Oryza sativa LOC_Os11g30410 Ubiquitin-like 1-activating enzyme E1A

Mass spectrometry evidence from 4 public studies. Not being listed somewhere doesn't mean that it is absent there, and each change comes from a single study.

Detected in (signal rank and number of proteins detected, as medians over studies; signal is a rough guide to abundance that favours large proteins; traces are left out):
leaf; rank 1300 of 2900 (3 studies, 920 to 1400)
shoot (Oryza sativa with Rhizoctonia solani); rank 2100 of 4300 (1 study)
shoot; rank 2400 of 4300 (1 study)